Bos taurus BIN1 – Bridging integrator 1

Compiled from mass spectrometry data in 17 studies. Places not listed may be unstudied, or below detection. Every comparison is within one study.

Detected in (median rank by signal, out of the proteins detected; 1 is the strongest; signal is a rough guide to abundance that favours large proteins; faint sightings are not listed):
skeletal muscle; #77 of 580 (2 studies, 76 to 78)
longissimus thoracis muscle; #100 of 600 (1 study)
cerebral cortex; #150 of 1200 (1 study)
arcuate nucleus; #300 of 4300 (1 study)
testis; #520 of 4400 (1 study)
MDBK cells; #590 of 3100 (1 study)
MDBK cells (Bos taurus with Caprine alphaherpesvirus 1); #640 of 3100 (1 study)
myoblasts; #940 of 4800 (1 study)
kidney; #1100 of 5200 (1 study)
granulosa cells; #1300 of 4100 (1 study)
endometrial epithelial cells; #1100 of 1700 (1 study)
anterior pituitary; #1800 of 3800 (1 study)
submandibular gland; #1800 of 3100 (1 study)
rumen epithelium; #1900 of 3000 (1 study)

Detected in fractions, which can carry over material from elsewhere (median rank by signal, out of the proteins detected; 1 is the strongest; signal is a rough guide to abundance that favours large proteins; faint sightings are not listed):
oviduct, decellularized extracellular matrix; #620 of 2500 (1 study)
rod outer segments, membranes; #740 of 2900 (1 study)

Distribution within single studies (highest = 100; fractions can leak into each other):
oviduct decellularized extracellular matrix 100, endometrium decellularized extracellular matrix 79, ovarian medulla decellularized extracellular matrix 48, ovarian cortex decellularized extracellular matrix 26

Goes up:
estrous cycle day 8-12 vs day 5-7 [corpus luteum of German Fleckvieh dairy cows]: 1.9× (n=8)
conventional differentiation medium vs undifferentiated myoblasts in myoblast medium [primary bovine myoblast lines derived from skeletal muscle and expanded in culture]: 2.2× (n=2)

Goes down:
pregnancy month >7 vs month 1-2 [corpus luteum of German Fleckvieh dairy cows]: 1.6× (n=8)

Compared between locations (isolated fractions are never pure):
ovarian cortex vs ovarian medulla [Bos taurus decellularized extracellular matrix]: 1.8× lower (n=10)